== fdxr (NADPH:adrenodoxin oxidoreductase, mitochondrial), Danio rerio ==

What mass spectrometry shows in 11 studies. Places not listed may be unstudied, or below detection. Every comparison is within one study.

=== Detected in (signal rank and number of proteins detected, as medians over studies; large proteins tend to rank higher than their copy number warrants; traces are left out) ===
ventricle — #660 of 5000 (1 study)
atrium — #750 of 5300 (1 study)
heart — #460 of 1200 (1 study)
liver — #1100 of 5200 (1 study)
testis — #500 of 1100 (1 study)
eye — #880 of 2700 (1 study)
sperm — #1900 of 4700 (1 study)
larval trunk — #2400 of 5700 (1 study)
PAC2 cells — #2800 of 6400 (1 study)
embryo — #3000 of 5700 (2 studies, 1400 to 4600)
larva — #3600 of 6000 (1 study)

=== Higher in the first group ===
zebrafish PAC2 embryonic cell line cultured cells; day 14 (stationary phase) vs day 8 (exponential phase): 1.5× (n=4)
zebrafish PAC2 embryonic cell line cultured cells; day 18 (early stationary phase) vs day 7 (mid-exponential phase): 1.6× (n=3)